== Culture supernatant proteins of a sorafenib-resistant Staphylococcus aureus NCTC 8325 isolate (first selection), DMSO vehicle (rows 1–297 of 594) ==

This isolate was derived from S. aureus NCTC 8325 by repeated passaging in sub-inhibitory sorafenib, an anti-cancer kinase inhibitor that also kills S. aureus. Cells grown for 5 h were resuspended at a fixed density in fresh medium and incubated with DMSO vehicle alone for 75 min. The filtered culture supernatant was collected, and its proteins were precipitated and analysed as the secreted protein fraction.

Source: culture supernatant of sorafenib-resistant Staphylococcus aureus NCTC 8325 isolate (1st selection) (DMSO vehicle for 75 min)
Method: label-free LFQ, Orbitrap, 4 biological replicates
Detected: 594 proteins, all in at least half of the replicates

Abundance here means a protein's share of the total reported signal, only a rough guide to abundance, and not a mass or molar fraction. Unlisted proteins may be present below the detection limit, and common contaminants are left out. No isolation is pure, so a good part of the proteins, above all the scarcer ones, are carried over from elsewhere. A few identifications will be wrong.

isaA (Probable transglycosylase IsaA): 4.9%; ltaS (Lipoteichoic acid synthase): 4.8%; tuf (Elongation factor Tu): 4.1%; SAOUHSC_00094 (Uncharacterized protein SAOUHSC_00094): 3.6%; SAOUHSC_00897 (GP-PDE domain-containing protein): 2.5%; atl (Bifunctional autolysin): 2.5%; SAOUHSC_00918 (Truncated MHC class II analog protein): 1.8%; eno (Enolase): 1.7%; SAOUHSC_00617 (Uncharacterized protein): 1.7%; SAOUHSC_02979 (N-acetylmuramoyl-L-alanine amidase domain-containing protein SAOUHSC_02979): 1.7%; sbi (Immunoglobulin-binding protein Sbi): 1.5%; SAOUHSC_00284 (5'-nucleotidase, lipoprotein e(P4) family): 1.4%; SAOUHSC_01490 (DNA-binding protein HU, putative): 1.3%; fusA (Elongation factor G): 1.3%; hly (Alpha-hemolysin): 1.2%; lipA (Lipase 1): 1.1%; sucC (Succinate--CoA ligase [ADP-forming] subunit beta): 1.1%; pflB (Formate acetyltransferase): 1.1%.
SAOUHSC_02171 (Staphylokinase): 0.97%; rocA (1-pyrroline-5-carboxylate dehydrogenase): 0.92%; ahpC (Alkyl hydroperoxide reductase C): 0.86%; SAOUHSC_00671 (Probable autolysin SsaALP): 0.85%; splB (Serine protease SplB): 0.84%; fhs (Formate--tetrahydrofolate ligase): 0.84%; ssaA2 (Staphylococcal secretory antigen ssaA2): 0.8%; SAOUHSC_01043 (Dihydrolipoyl dehydrogenase): 0.78%; fda (Fructose-bisphosphate aldolase class 1): 0.72%; SAOUHSC_00818 (Thermonuclease): 0.71%; SAOUHSC_00795 (Glyceraldehyde-3-phosphate dehydrogenase): 0.71%; SAOUHSC_02971 (Neutral metalloproteinase): 0.69%; dnaK (Chaperone protein DnaK): 0.65%; SAOUHSC_01041 (Pyruvate dehydrogenase E1 component subunit beta): 0.64%; sdrC (Serine-aspartate repeat-containing protein C): 0.62%; SAOUHSC_02161 (MHC class II analog protein): 0.61%; SAOUHSC_01218 (Succinyl-CoA ligase): 0.61%; SAOUHSC_02366 (Fructose-bisphosphate aldolase): 0.59%.
lip2 (Lipase 2): 0.59%; SAOUHSC_00574 (Phosphate acetyltransferase): 0.58%; SAOUHSC_02381 (Ferritin/DPS domain-containing protein): 0.57%; rplU (Large ribosomal subunit protein bL21): 0.53%; rplL (Large ribosomal subunit protein bL12): 0.52%; scn (Staphylococcal complement inhibitor): 0.51%; SAOUHSC_02243 (Uncharacterized leukocidin-like protein 2): 0.5%; SAOUHSC_02043 (Phage head protein, putative): 0.47%; rpsE (Small ribosomal subunit protein uS5): 0.44%; adh (Alcohol dehydrogenase): 0.44%; tsf (Elongation factor Ts): 0.43%; SAOUHSC_01347 (Aconitate hydratase): 0.42%; rpoC (DNA-directed RNA polymerase subunit beta'): 0.42%; SAOUHSC_00895 (Glutamate dehydrogenase): 0.42%; ldh2 (L-lactate dehydrogenase 2): 0.42%; rocD (Ornithine aminotransferase): 0.41%; SAOUHSC_01042 (Dihydrolipoamide acetyltransferase component of pyruvate dehydrogenase complex): 0.41%; SAOUHSC_01287 (Glutamine synthetase): 0.4%.
aldA (Putative aldehyde dehydrogenase AldA): 0.4%; rplO (Large ribosomal subunit protein uL15): 0.39%; SAOUHSC_01040 (Pyruvate dehydrogenase E1 component subunit alpha): 0.39%; gcvH (Glycine cleavage system H protein): 0.39%; rplY (50S ribosomal protein L25): 0.37%; SAOUHSC_01337 (Transketolase): 0.37%; rplC (Large ribosomal subunit protein uL3): 0.37%; SAOUHSC_00634 (ABC transporter, substrate-binding protein, putative): 0.36%; sdrD (Serine-aspartate repeat-containing protein D): 0.33%; SAOUHSC_01901 (Transaldolase): 0.32%; SAOUHSC_01493 (Small ribosomal subunit protein bS1): 0.32%; sodA (Superoxide dismutase [Mn] 1): 0.32%; ldh1 (L-lactate dehydrogenase 1): 0.31%; splD (Serine protease SplD): 0.31%; glpK (Glycerol kinase): 0.31%; pgi (Glucose-6-phosphate isomerase): 0.3%; tig (Trigger factor): 0.3%; hysA (Hyaluronate lyase): 0.3%.
rplK (Large ribosomal subunit protein uL11): 0.29%; SAOUHSC_01029 (Phosphoenolpyruvate-protein phosphotransferase): 0.29%; groEL (Chaperonin GroEL): 0.29%; sspB (Staphopain B): 0.29%; rplA (Large ribosomal subunit protein uL1): 0.28%; SAOUHSC_00532 (Putative pyridoxal phosphate-dependent acyltransferase): 0.27%; rpoB (DNA-directed RNA polymerase subunit beta): 0.27%; glmS (Glutamine--fructose-6-phosphate aminotransferase [isomerizing]): 0.27%; tpiA (Triosephosphate isomerase): 0.26%; rpsI (Small ribosomal subunit protein uS9): 0.25%; trxA (Thioredoxin): 0.25%; guaB (Inosine-5'-monophosphate dehydrogenase): 0.25%; SAOUHSC_01819 (Putative universal stress protein SAOUHSC_01819): 0.25%; rplF (Large ribosomal subunit protein uL6): 0.25%; chp (Chemotaxis inhibitory protein): 0.25%; pgk (Phosphoglycerate kinase): 0.24%; prsA (Foldase protein PrsA): 0.24%; atpD (ATP synthase subunit beta): 0.24%.
pdp (Pyrimidine-nucleoside phosphorylase): 0.24%; SAOUHSC_02241 (Uncharacterized leukocidin-like protein 1): 0.24%; rplB (Large ribosomal subunit protein uL2): 0.24%; sspP (Staphopain A): 0.23%; pyk (Pyruvate kinase): 0.23%; SAOUHSC_02071 (Single-strand DNA-binding protein, putative): 0.23%; gcvT (Aminomethyltransferase): 0.22%; rplQ (Large ribosomal subunit protein bL17): 0.22%; SAOUHSC_01114 (Fibrinogen-binding protein): 0.22%; SAOUHSC_00256 (Peptidase C51 domain-containing protein): 0.22%; esaA (Type VII secretion system accessory factor EsaA): 0.22%; SAOUHSC_02577 (Putative 2-hydroxyacid dehydrogenase SAOUHSC_02577): 0.21%; SAOUHSC_01605 (6-phosphogluconate dehydrogenase, decarboxylating): 0.21%; deoD (Purine nucleoside phosphorylase DeoD-type): 0.21%; serS (Serine--tRNA ligase): 0.2%; odhB (Dihydrolipoyllysine-residue succinyltransferase component of 2-oxoglutarate dehydrogenase complex): 0.2%; upp (Uracil phosphoribosyltransferase): 0.2%; rpsF (Small ribosomal subunit protein bS6): 0.2%.
ald2 (Alanine dehydrogenase 2): 0.2%; rplM (Large ribosomal subunit protein uL13): 0.2%; ackA (Acetate kinase): 0.2%; katA (Catalase): 0.2%; rplJ (Large ribosomal subunit protein uL10): 0.2%; rplV (Large ribosomal subunit protein uL22): 0.19%; asp23 (Alkaline shock protein 23): 0.19%; rplE (Large ribosomal subunit protein uL5): 0.19%; SAOUHSC_02022 (Phage tail fiber protein, putative): 0.18%; SAOUHSC_00906 (Uncharacterized protein SAOUHSC_00906): 0.17%; rpsB (Small ribosomal subunit protein uS2): 0.17%; SAOUHSC_00717 (DM13 domain-containing protein): 0.17%; frr (Ribosome-recycling factor): 0.17%; rpsP (Small ribosomal subunit protein bS16): 0.17%; SAOUHSC_00400 (FKLRK protein): 0.16%; SAOUHSC_00426 (Lipoprotein): 0.16%; SAOUHSC_01199 (3-oxoacyl-[acyl-carrier-protein] reductase): 0.16%; SAOUHSC_02044 (Conserved hypothetical phage protein): 0.16%.
rpoA (DNA-directed RNA polymerase subunit alpha): 0.16%; SAOUHSC_02860 (HMG-CoA synthase, putative): 0.16%; gcvPA (Probable glycine dehydrogenase (decarboxylating) subunit 1): 0.16%; sasF (Surface protein F): 0.16%; glyA (Serine hydroxymethyltransferase): 0.15%; ftsZ (Cell division protein FtsZ): 0.15%; pyrG (CTP synthase): 0.15%; SAOUHSC_00878 (Type II NADH:quinone oxidoreductase): 0.15%; pckA (Phosphoenolpyruvate carboxykinase (ATP)): 0.15%; glpD (Aerobic glycerol-3-phosphate dehydrogenase): 0.14%; rpsH (Small ribosomal subunit protein uS8): 0.14%; rpmD (Large ribosomal subunit protein uL30): 0.14%; pnp (Polyribonucleotide nucleotidyltransferase): 0.14%; atpA (ATP synthase subunit alpha): 0.14%; SAOUHSC_01064 (Pyruvate carboxylase): 0.14%; SAOUHSC_02409 (Arginase): 0.14%; ileS (Isoleucine--tRNA ligase): 0.13%; isdA (Iron-regulated surface determinant protein A): 0.13%.
SAOUHSC_00405 (Uncharacterized lipoprotein SAOUHSC_00405): 0.13%; ppaC (Probable manganese-dependent inorganic pyrophosphatase): 0.13%; SAOUHSC_00536 (Branched-chain-amino-acid aminotransferase): 0.13%; glmM (Phosphoglucosamine mutase): 0.13%; SAOUHSC_00025 (Gram-positive cocci surface proteins LPxTG domain-containing protein): 0.13%; SAOUHSC_02057 (dUTP diphosphatase): 0.13%; clpC (ATP-dependent Clp protease ATP-binding subunit ClpC): 0.12%; odhA (2-oxoglutarate dehydrogenase E1 component): 0.12%; gcvPB (Probable glycine dehydrogenase (decarboxylating) subunit 2): 0.12%; menB (1,4-dihydroxy-2-naphthoyl-CoA synthase): 0.12%; ahpF (Alkyl hydroperoxide reductase subunit F): 0.12%; ftnA (Bacterial non-heme ferritin): 0.12%; SAOUHSC_02933 (Betaine-aldehyde dehydrogenase): 0.12%; SAOUHSC_02042 (Phi Mu50B-like protein): 0.12%; mqo (Probable malate:quinone oxidoreductase): 0.12%; rplI (Large ribosomal subunit protein bL9): 0.11%; SAOUHSC_00997 (Uncharacterized protein SAOUHSC_00997): 0.11%; rpmC (Large ribosomal subunit protein uL29): 0.11%.
clfA (Clumping factor A): 0.11%; pdxS (Pyridoxal 5'-phosphate synthase subunit PdxS): 0.11%; codY (Global transcriptional regulator CodY): 0.11%; SAOUHSC_01987 (Glucosamine-6-phosphate isomerase): 0.11%; SAOUHSC_01005 (Pesticidal crystal protein Cry22Aa Ig-like domain-containing protein): 0.11%; SAOUHSC_00951 (Putative phosphoesterase SAOUHSC_00951): 0.11%; rplD (Large ribosomal subunit protein uL4): 0.1%; ebpS (Elastin-binding protein EbpS): 0.1%; glyQS (Glycine--tRNA ligase): 0.1%; hchA (Protein/nucleic acid deglycase HchA): 0.1%; dltA (D-alanine--D-alanyl carrier protein ligase): 0.1%; splA (Serine protease SplA): 0.099%; SAOUHSC_01868 (Putative dipeptidase SAOUHSC_01868): 0.099%; SAOUHSC_01810 (NADP-dependent malic enzyme, putative): 0.098%; SAOUHSC_00488 (Cysteine synthase): 0.097%; infB (Translation initiation factor IF-2): 0.097%; gatB (Aspartyl/glutamyl-tRNA(Asn/Gln) amidotransferase subunit B): 0.097%; rpsQ (Small ribosomal subunit protein uS17): 0.096%.
lysS (Lysine--tRNA ligase): 0.096%; deoC (Deoxyribose-phosphate aldolase): 0.096%; tpx (Probable thiol peroxidase): 0.095%; rpsC (Small ribosomal subunit protein uS3): 0.095%; metG (Methionine--tRNA ligase): 0.095%; SAOUHSC_00785 (Thioredoxin reductase): 0.093%; SAOUHSC_00921 (3-oxoacyl-[acyl-carrier-protein] synthase 2): 0.093%; rpsG (Small ribosomal subunit protein uS7): 0.091%; hlgC (Gamma-hemolysin component C): 0.091%; SAOUHSC_02466 (Truncated MHC class II analog protein): 0.09%; splC (Serine protease SplC): 0.09%; SAOUHSC_01814 (UspA domain-containing protein): 0.09%; rpsD (Small ribosomal subunit protein uS4): 0.089%; SAOUHSC_00253 (Uncharacterized protein): 0.088%; hlgB (Gamma-hemolysin component B): 0.087%; ftsA (Cell division protein FtsA): 0.087%; adk (Adenylate kinase): 0.086%; valS (Valine--tRNA ligase): 0.085%.
SAOUHSC_00937 (Oligopeptidase F): 0.084%; SAOUHSC_02073 (Conserved hypothetical phage protein): 0.084%; recA (Protein RecA): 0.084%; SAOUHSC_00002 (DNA polymerase III subunit beta): 0.083%; SAOUHSC_00742 (Ribonucleoside-diphosphate reductase): 0.083%; SAOUHSC_02036 (Phage structural protein, putative): 0.083%; asnS (Asparagine--tRNA ligase): 0.082%; SAOUHSC_00074 (Periplasmic binding protein, putative): 0.082%; nusA (Transcription termination/antitermination protein NusA): 0.082%; mgrA (HTH-type transcriptional regulator MgrA): 0.08%; SAOUHSC_00851 (Iron-sulfur cluster assembly SufBD family protein SAOUHSC_00851): 0.08%; SAOUHSC_01430 (PTS system glucose-specific EIIA component): 0.079%; sle1 (N-acetylmuramoyl-L-alanine amidase sle1): 0.079%; SAOUHSC_01858 (tRNA-binding domain-containing protein): 0.079%; SAOUHSC_01801 (Isocitrate dehydrogenase): 0.079%; SAOUHSC_01944 (DUF4888 domain-containing protein): 0.077%; rplT (Large ribosomal subunit protein bL20): 0.077%; luxS (S-ribosylhomocysteine lyase): 0.075%.
guaA (GMP synthase [glutamine-hydrolyzing]): 0.075%; efp (Elongation factor P): 0.074%; rplW (Large ribosomal subunit protein uL23): 0.074%; SAOUHSC_02425 (UPF0457 protein SAOUHSC_02425): 0.074%; rpsK (Small ribosomal subunit protein uS11): 0.073%; gatA (Glutamyl-tRNA(Gln) amidotransferase subunit A): 0.072%; ndk (Nucleoside diphosphate kinase): 0.072%; thrS (Threonine--tRNA ligase): 0.072%; argS (Arginine--tRNA ligase): 0.072%; SAOUHSC_00834 (Thioredoxin, putative): 0.072%; SAOUHSC_00153 (Alpha-keto-acid decarboxylase): 0.071%; SAOUHSC_02978 (Phage infection protein, putative): 0.071%; SAOUHSC_01145 (Penicillin-binding protein 1): 0.071%; SAOUHSC_00808 (DUF5067 domain-containing protein): 0.07%; clpX (ATP-dependent Clp protease ATP-binding subunit ClpX): 0.069%; SAOUHSC_00336 (Probable acetyl-CoA acyltransferase): 0.069%; rsbW (Serine-protein kinase RsbW): 0.069%; sceD (Probable transglycosylase SceD): 0.069%.
clpP (ATP-dependent Clp protease proteolytic subunit): 0.069%; rplS (Large ribosomal subunit protein bL19): 0.069%; SAOUHSC_02035 (Conserved hypothetical phage protein): 0.068%; SAOUHSC_01198 (Malonyl CoA-acyl carrier protein transacylase): 0.068%; rpsM (Small ribosomal subunit protein uS13): 0.068%; SAOUHSC_02257 (Membrane anchored protein): 0.068%; hemL1 (Glutamate-1-semialdehyde 2,1-aminomutase 1): 0.068%; pheT (Phenylalanine--tRNA ligase beta subunit): 0.067%; rnj2 (Ribonuclease J 2): 0.066%; SAOUHSC_00553 (3-hexulose-6-phosphate synthase): 0.066%; purB (Adenylosuccinate lyase): 0.066%; ddl (D-alanine--D-alanine ligase): 0.064%; sl11 (Staphylococcal superantigen-like 11): 0.064%; fbp (Fructose-1,6-bisphosphatase class 3): 0.063%; SAOUHSC_00371 (General stress protein 17M-like domain-containing protein): 0.063%; SAOUHSC_02027 (SLT orf 129-like protein): 0.063%; SAOUHSC_01584 (Uncharacterized protein): 0.063%; qoxA (Probable quinol oxidase subunit 2): 0.062%.
hpf (Ribosome hibernation promotion factor): 0.062%; plc (1-phosphatidylinositol phosphodiesterase): 0.062%; spoVG (Putative septation protein SpoVG): 0.062%; splF (Serine protease SplF): 0.06%; rpoE (Probable DNA-directed RNA polymerase subunit delta): 0.06%; SAOUHSC_00204 (nitric oxide dioxygenase): 0.06%; clfB (Clumping factor B): 0.06%; SAOUHSC_02072 (Conserved hypothetical phage protein): 0.06%; rplN (Large ribosomal subunit protein uL14): 0.06%; grpE (Protein GrpE): 0.06%; fumC (Fumarate hydratase class II): 0.059%; sarA (Transcriptional regulator SarA): 0.059%; SAOUHSC_01028 (Phosphocarrier protein HPr): 0.059%; SAOUHSC_01867 (D-alanine aminotransferase): 0.058%; gltX (Glutamate--tRNA ligase): 0.058%; rsbV (Anti-sigma-B factor antagonist): 0.057%; SAOUHSC_01193 (Uncharacterized protein SAOUHSC_01193): 0.056%; SAOUHSC_01180 (Lipoprotein): 0.056%.
esxA (Type VII secretion system extracellular protein A): 0.056%; rpmA (Large ribosomal subunit protein bL27): 0.055%; folD (Bifunctional protein FolD): 0.055%; SAOUHSC_00228 (Glycosyltransferase family 2 protein): 0.055%; SAOUHSC_02423 (Probable uridylyltransferase SAOUHSC_02423): 0.055%; SAOUHSC_00192 (Coagulase): 0.054%; SAOUHSC_02047 (Phage putative head morphogenesis protein, SPP1 gp7 family domain protein): 0.054%; rpsL (Small ribosomal subunit protein uS12): 0.052%; fabH (Beta-ketoacyl-[acyl-carrier-protein] synthase III): 0.051%; oatA (O-acetyltransferase OatA): 0.051%; SAOUHSC_00891 (Putative peptidyl-prolyl cis-trans isomerase): 0.05%; SAOUHSC_00655 (DhaK domain-containing protein): 0.05%; sasG (Surface protein G): 0.05%; traP (Signal transduction protein TRAP): 0.05%; sodM (Superoxide dismutase [Mn/Fe] 2): 0.05%; rplX (Large ribosomal subunit protein uL24): 0.049%; SAOUHSC_02708 (Gamma-hemolysin h-gamma-ii subunit, putative): 0.049%; murA (UDP-N-acetylglucosamine 1-carboxyvinyltransferase): 0.049%.
acpP (Acyl carrier protein): 0.049%; SAOUHSC_00835 (Arsenate reductase): 0.048%; tarI (Ribitol-5-phosphate cytidylyltransferase 1): 0.048%; SAOUHSC_02220 (Phi ETA orf 18-like protein): 0.048%; SAOUHSC_01104 (succinate dehydrogenase): 0.047%; lytM (Glycyl-glycine endopeptidase LytM): 0.047%; SAOUHSC_00196 (enoyl-CoA hydratase): 0.047%; SAOUHSC_00113 (Aldehyde-alcohol dehydrogenase): 0.047%; SAOUHSC_02150 (Thioredoxin family protein): 0.047%.

Classically secreted and cell-wall-released proteins such as the transglycosylase IsaA, the autolysin Atl, alpha-hemolysin, lipases and staphylokinase sit beside abundant cytoplasmic proteins such as elongation factor Tu and enolase. Cytoplasmic proteins are commonly found in staphylococcal supernatants through some cell lysis or non-classical export. Lipoteichoic acid synthase appears because its extracellular domain is cleaved off and released.